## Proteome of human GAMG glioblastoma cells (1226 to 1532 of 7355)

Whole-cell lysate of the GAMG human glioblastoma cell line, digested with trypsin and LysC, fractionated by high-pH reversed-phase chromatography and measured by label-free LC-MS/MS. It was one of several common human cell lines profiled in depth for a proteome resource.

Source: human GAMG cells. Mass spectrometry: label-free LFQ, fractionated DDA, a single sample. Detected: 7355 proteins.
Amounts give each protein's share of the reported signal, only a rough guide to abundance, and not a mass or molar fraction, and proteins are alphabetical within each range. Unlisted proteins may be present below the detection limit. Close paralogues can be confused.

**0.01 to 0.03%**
- A0A096LPI6
- A0A384MTJ7, aldehyde dehydrogenase (NAD(+))
- ABCF3, ATP-binding cassette sub-family F member 3
- ACAD9, Complex I assembly factor ACAD9, mitochondrial
- ACO1, Cytoplasmic aconitate hydratase
- ACP1, Low molecular weight phosphotyrosine protein phosphatase
- ACTG1, Actin, cytoplasmic 2
- ADAM10, Disintegrin and metalloproteinase domain-containing protein 10
- ADISSP, Adipose-secreted signaling protein
- ADSL, Adenylosuccinate lyase
- ADSS2, Adenylosuccinate synthetase isozyme 2
- AFG2A, ATPase family gene 2 protein homolog A
- AFG3L2, Mitochondrial inner membrane m-AAA protease component AFG3L2
- AGPS, Alkyldihydroxyacetonephosphate synthase, peroxisomal
- AHCYL1, S-adenosylhomocysteine hydrolase-like protein 1
- AIP, peptidylprolyl isomerase
- AKAP9, A-kinase anchor protein 9
- ALDH2, Aldehyde dehydrogenase, mitochondrial
- ANKHD1, Ankyrin repeat and KH domain-containing protein 1
- AP2A2, AP-2 complex subunit alpha-2
- APOL2, Apolipoprotein L2
- APRT, Adenine phosphoribosyltransferase
- AQR, RNA helicase aquarius
- ARF5, ADP-ribosylation factor 5
- ARHGAP35, Rho GTPase-activating protein 35
- ARHGEF2, Rho guanine nucleotide exchange factor 2
- ARL3, ADP-ribosylation factor-like protein 3
- ARPP19, cAMP-regulated phosphoprotein 19
- ASCC3, Activating signal cointegrator 1 complex subunit 3
- ATP2B1, Plasma membrane calcium-transporting ATPase 1
- ATP2B4, Plasma membrane calcium-transporting ATPase 4
- ATP5F1D, ATP synthase F(1) complex subunit delta, mitochondrial
- ATP5MG, ATP synthase F(0) complex subunit g, mitochondrial
- ATP5PD, ATP synthase peripheral stalk subunit d, mitochondrial
- ATP5PO, ATP synthase peripheral stalk subunit OSCP, mitochondrial
- ATP6V1C1, V-type proton ATPase subunit C 1
- ATXN10, Ataxin-10
- AXL, Tyrosine-protein kinase receptor UFO
- B4DL07, ATP-binding cassette sub-family D member 3
- B4DLN1, Mitochondrial dicarboxylate carrier
- BTF3L4, Transcription factor BTF3 homolog 4
- BYSL, Bystin
- C11orf68, UPF0696 protein C11orf68
- CAV2, Caveolin-2
- CD2AP, CD2-associated protein
- CD9, CD9 antigen
- CDK11A, Cyclin-dependent kinase 11A
- CDV3, Protein CDV3 homolog
- CEBPZ, CCAAT/enhancer-binding protein zeta
- CENTG1
- CHMP4B, Charged multivesicular body protein 4b
- CIP2A, Protein CIP2A
- CISD2, CDGSH iron-sulfur domain-containing protein 2
- CNBP, CCHC-type zinc finger nucleic acid binding protein
- CNPY2, Canopy FGF signaling regulator 2
- COL6A1, Collagen alpha-1(VI) chain
- COMT, Catechol O-methyltransferase
- COPG2, Coatomer subunit gamma-2
- COPS3, COP9 signalosome complex subunit 3
- COPZ1, Coatomer subunit zeta-1
- COX6C, Cytochrome c oxidase subunit 6C
- CPSF6, Cleavage and polyadenylation specificity factor subunit 6
- CRKL, Crk-like protein
- CYB5B, Cytochrome b5 type B
- CYP51A1, Lanosterol 14-alpha demethylase
- CZIB, CXXC motif containing zinc binding protein
- DCTPP1, dCTP pyrophosphatase 1
- DDX18, ATP-dependent RNA helicase DDX18
- DDX19A, ATP-dependent RNA helicase DDX19A
- DDX42, ATP-dependent RNA helicase DDX42
- DDX54, ATP-dependent RNA helicase DDX54
- DENR, Density-regulated protein
- DHCR24, Delta(24)-sterol reductase
- DHFR, Dihydrofolate reductase
- DHX29, ATP-dependent RNA helicase DHX29
- DIS3, Exosome complex exonuclease RRP44
- DKFZp686P17171, Uncharacterized protein DKFZp686P17171
- DLST, Dihydrolipoyllysine-residue succinyltransferase component of 2-oxoglutarate dehydrogenase complex, mitochondrial
- DNAAF5, Dynein axonemal assembly factor 5
- DNAJC13, DnaJ homolog subfamily C member 13
- DST, Dystonin
- DUSP3, Dual specificity protein phosphatase 3
- DYNC1LI2, Cytoplasmic dynein 1 light intermediate chain 2
- DYNLRB1, Dynein light chain roadblock-type 1
- EDC4, Enhancer of mRNA-decapping protein 4
- EDF1, Endothelial differentiation-related factor 1
- EEF1E1, Eukaryotic translation elongation factor 1 epsilon-1
- EIF1AX, Eukaryotic translation initiation factor 1A, X-chromosomal
- EIF3K, Eukaryotic translation initiation factor 3 subunit K
- EIF4A2, Eukaryotic initiation factor 4A-II
- EMC1, ER membrane protein complex subunit 1
- ENAH, Protein enabled homolog
- ERAP1, Endoplasmic reticulum aminopeptidase 1
- ERCC6L, DNA excision repair protein ERCC-6-like
- FADS2, Acyl-CoA 6-desaturase
- FAF1, FAS-associated factor 1
- FAM98B, Protein FAM98B
- FHL1, Four and a half LIM domains protein 1
- FTSJ3, pre-rRNA 2'-O-ribose RNA methyltransferase FTSJ3
- GALE, UDP-glucose 4-epimerase
- GALK1, Galactokinase
- GALNT2, Polypeptide N-acetylgalactosaminyltransferase 2
- GAPVD1, GTPase-activating protein and VPS9 domain-containing protein 1
- GBE1, 1,4-alpha-glucan-branching enzyme
- GFM1, Elongation factor G, mitochondrial
- GNA11, Guanine nucleotide-binding protein subunit alpha-11
- GNL3, Guanine nucleotide-binding protein-like 3
- GNPDA1, Glucosamine-6-phosphate deaminase 1
- GOLGA4, Golgin subfamily A member 4
- GOPC, Golgi-associated PDZ and coiled-coil motif-containing protein
- GPS1, COP9 signalosome complex subunit 1
- GTF2F2, General transcription factor IIF subunit 2
- H3BN98, 40S ribosomal protein S15a
- HCCS, Holocytochrome c-type synthase
- HECTD1, E3 ubiquitin-protein ligase HECTD1
- HEXB, Beta-hexosaminidase subunit beta
- HINT2, Adenosine 5'-monophosphoramidase HINT2
- HK2, Hexokinase-2
- HLA-C, HLA class I histocompatibility antigen, C alpha chain
- HLTF, Helicase-like transcription factor
- HSDL2, Hydroxysteroid dehydrogenase-like protein 2
- HTATSF1, 17S U2 SnRNP complex component HTATSF1
- IGBP1, Immunoglobulin-binding protein 1
- IKBIP, Inhibitor of nuclear factor kappa-B kinase-interacting protein
- ILK, Scaffold protein ILK
- IPO9, Importin-9
- IQGAP3, Ras GTPase-activating-like protein IQGAP3
- ISG15, Ubiquitin-like protein ISG15
- ITGAV, Integrin alpha-V
- K4EN11, GAPDH
- KIF23, Kinesin-like protein KIF23
- KIF2A, Kinesin-like protein KIF2A
- KPNA6, Importin subunit alpha-7
- LEMD2, LEM domain-containing protein 2
- LSG1, Large subunit GTPase 1 homolog
- LUZP1, Leucine zipper protein 1
- M6PR, Cation-dependent mannose-6-phosphate receptor
- MAP2K2, Dual specificity mitogen-activated protein kinase kinase 2
- MCTS1, Malignant T-cell-amplified sequence 1
- MDC1, Mediator of DNA damage checkpoint protein 1
- ME1, NADP-dependent malic enzyme
- MESD, LRP chaperone MESD
- MMUT, Methylmalonyl-CoA mutase, mitochondrial
- MOGS, Mannosyl-oligosaccharide glucosidase
- MOV10, Helicase MOV-10
- MRTO4, mRNA turnover protein 4 homolog
- MYH14, Myosin-14
- MYO18A, Unconventional myosin-XVIIIa
- MYO6, Unconventional myosin-VI
- NAA10, N-alpha-acetyltransferase 10
- NAA50, N-alpha-acetyltransferase 50
- NAE1, NEDD8-activating enzyme E1 regulatory subunit
- NCKAP1, Nck-associated protein 1
- NCLN, BOS complex subunit NCLN
- NDRG3, Protein NDRG3
- NDUFS2, NADH dehydrogenase [ubiquinone] iron-sulfur protein 2, mitochondrial
- NDUFS3, NADH dehydrogenase [ubiquinone] iron-sulfur protein 3, mitochondrial
- NHERF1, Na(+)/H(+) exchange regulatory cofactor NHE-RF1
- NPTN, Neuroplastin
- NRBP1, Nuclear receptor-binding protein
- NT5DC1, 5'-nucleotidase domain-containing protein 1
- NUDT1, Oxidized purine nucleoside triphosphate hydrolase
- NUP107, Nuclear pore complex protein Nup107
- NUP153, Nuclear pore complex protein Nup153
- NUP160, Nuclear pore complex protein Nup160
- NUP50, Nuclear pore complex protein Nup50
- NUP85, Nuclear pore complex protein Nup85
- OCIAD1, OCIA domain-containing protein 1
- OGA, Protein O-GlcNAcase
- OSBP, Oxysterol-binding protein 1
- P4HA2, Prolyl 4-hydroxylase subunit alpha-2
- PAIP1, Polyadenylate-binding protein-interacting protein 1
- PARVA, Alpha-parvin
- PCM1, PCM1 protein
- PCNP, PEST proteolytic signal-containing nuclear protein
- PDCD10, Programmed cell death protein 10
- PDCD6, Programmed cell death protein 6
- PDCL3, Phosducin-like protein 3
- PDLIM5
- PEA15, Astrocytic phosphoprotein PEA-15
- PES1, Pescadillo homolog
- PFDN5, Prefoldin subunit 5
- PGAM5, Serine/threonine-protein phosphatase PGAM5, mitochondrial
- PGRMC2, Membrane-associated progesterone receptor component 2
- PKN2, Serine/threonine-protein kinase N2
- PLAA, Phospholipase A-2-activating protein
- PLP2, Proteolipid protein 2
- PMPCA, Mitochondrial-processing peptidase subunit alpha
- PMPCB, Mitochondrial-processing peptidase subunit beta
- PNPT1, Polyribonucleotide nucleotidyltransferase 1, mitochondrial
- POLR2A, DNA-directed RNA polymerase II subunit RPB1
- PPFIBP1, Liprin-beta-1
- PPME1, Protein phosphatase methylesterase 1
- PPP1R7, Protein phosphatase 1 regulatory subunit 7
- PPP2R5D, Serine/threonine-protein phosphatase 2A 56 kDa regulatory subunit delta isoform
- PRKACB, cAMP-dependent protein kinase catalytic subunit beta
- PRPF40A, Pre-mRNA-processing factor 40 homolog A
- PRR14, Proline-rich protein 14
- PSMD10, 26S proteasome non-ATPase regulatory subunit 10
- PTMS, Parathymosin
- PTPA, Serine/threonine-protein phosphatase 2A activator
- PTPN23, Tyrosine-protein phosphatase non-receptor type 23
- Q59EC0, Double-stranded RNA-specific adenosine deaminase
- RAB10, Ras-related protein Rab-10
- RAB31, Ras-related protein Rab-31
- RAB6A, Ras-related protein Rab-6A
- RBM10, RNA-binding protein 10
- RBM28, RNA-binding protein 28
- RFC2, Replication factor C subunit 2
- RFC4, Replication factor C subunit 4
- RPA1, Replication protein A 70 kDa DNA-binding subunit
- RPGRIP1, X-linked retinitis pigmentosa GTPase regulator-interacting protein 1
- RPL36, Large ribosomal subunit protein eL36
- RPS27L, Ribosomal protein eS27-like
- RRAS2, Ras-related protein R-Ras2
- RRP9, U3 small nucleolar RNA-interacting protein 2
- RRS1, Ribosome biogenesis regulatory protein homolog
- RTN3, Reticulon-3
- RTTN, Rotatin
- S100A13, Protein S100-A13
- SACM1L, Phosphatidylinositol-3-phosphatase SAC1
- SAMHD1, Deoxynucleoside triphosphate triphosphohydrolase SAMHD1
- SAMM50, Sorting and assembly machinery component 50 homolog
- SCD, Stearoyl-CoA desaturase
- SDF4, 45 kDa calcium-binding protein
- SEC16A, Protein transport protein sec16
- SEC61B, Protein transport protein Sec61 subunit beta
- SF1, Splicing factor 1
- SF3B5, Splicing factor 3B subunit 5
- SFXN3, Sideroflexin-3
- SGTA, Small glutamine-rich tetratricopeptide repeat-containing protein alpha
- SH3GL1, Endophilin-A2
- SH3KBP1, SH3 domain-containing kinase-binding protein 1
- SLC7A5, Large neutral amino acids transporter small subunit 1
- SLIRP, SRA stem-loop-interacting RNA-binding protein, mitochondrial
- SLK, STE20-like serine/threonine-protein kinase
- SLTM, SAFB-like transcription modulator
- SMARCC1, SWI/SNF complex subunit SMARCC1
- SNRPB2, U2 small nuclear ribonucleoprotein B''
- SNX6, Sorting nexin-6
- SNX9, Sorting nexin-9
- SPCS2, Signal peptidase complex subunit 2
- SQOR, Sulfide:quinone oxidoreductase, mitochondrial
- SRM, Spermidine synthase
- SRP72, Signal recognition particle subunit SRP72
- SRPRA, Signal recognition particle receptor subunit alpha
- SSR1, Translocon-associated protein subunit alpha
- SSR4, Translocon-associated protein subunit delta
- SUCLA2, Succinyl-CoA ligase subunit beta
- SYNM, Synemin
- SYPL1, Synaptophysin like 1
- THOC2, THO complex subunit 2
- TIMM44, Mitochondrial import inner membrane translocase subunit TIM44
- TM9SF2, Transmembrane 9 superfamily member 2
- TM9SF4, Transmembrane 9 superfamily member 4
- TMED9, Transmembrane emp24 domain-containing protein 9
- TMEM109, Voltage-gated monoatomic cation channel TMEM109
- TMEM33, Transmembrane protein 33
- TMX3, Protein disulfide-isomerase TMX3
- TNFAIP2, Tumor necrosis factor alpha-induced protein 2
- TOMM22, Mitochondrial import receptor subunit TOM22 homolog
- TOMM34, Mitochondrial import receptor subunit TOM34
- TOMM40, Mitochondrial import receptor subunit TOM40 homolog
- TPX2, Targeting protein for Xklp2
- TRIM47, E3 ubiquitin-protein ligase TRIM47
- TRMT10C, tRNA methyltransferase 10 homolog C
- TXNDC12, Thioredoxin domain-containing protein 12
- U2SURP, U2 snRNP-associated SURP motif-containing protein
- UACA, Uveal autoantigen with coiled-coil domains and ankyrin repeats
- UBA3, NEDD8-activating enzyme E1 catalytic subunit
- UBAP2L, Ubiquitin-associated protein 2-like
- UBE2C, Ubiquitin-conjugating enzyme E2 C
- UBE3C, Ubiquitin-protein ligase E3C
- UBTF, Nucleolar transcription factor 1
- UCHL3, Ubiquitin carboxyl-terminal hydrolase isozyme L3
- UFD1, Ubiquitin recognition factor in ER-associated degradation protein 1
- UFM1, Ubiquitin-fold modifier 1
- UMPS, Uridine 5'-monophosphate synthase
- USP10, Ubiquitin carboxyl-terminal hydrolase 10
- USP24, Ubiquitin carboxyl-terminal hydrolase 24
- UTP20, Small subunit processome component 20 homolog
- VAPB, Vesicle-associated membrane protein-associated protein B/C
- VPS13C, Intermembrane lipid transfer protein VPS13C
- VPS4B, Vacuolar protein sorting-associated protein 4B
- VTA1, Vacuolar protein sorting-associated protein VTA1 homolog
- WBP2, WW domain binding protein 2
- WDR36, WD repeat-containing protein 36
- XPOT, Exportin-T
- YTHDF3, YTH domain-containing family protein 3
- ZC3H15, Zinc finger CCCH domain-containing protein 15
- ZFR, Zinc finger RNA-binding protein
- ZNF207, BUB3-interacting and GLEBS motif-containing protein ZNF207
- ZNF326, DBIRD complex subunit ZNF326

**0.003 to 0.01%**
- AHCTF1, Protein ELYS
- CDK12, Cyclin-dependent kinase 12
- CRTAP, Cartilage-associated protein
- DHCR7, 7-dehydrocholesterol reductase
- FANCI, Fanconi anemia group I protein
- METAP1, Methionine aminopeptidase 1
- PLXNB2, Plexin-B2
- PTGFRN, Prostaglandin F2 receptor negative regulator
- RFC5, Replication factor C subunit 5
- SLC1A5, Neutral amino acid transporter B(0)
- SMARCA1, SWI/SNF-related matrix-associated actin-dependent regulator of chromatin subfamily A member 1
- SUPT5H, Transcription elongation factor SPT5
- TBL3, Transducin beta-like protein 3
- TMED7, Transmembrane emp24 domain-containing protein 7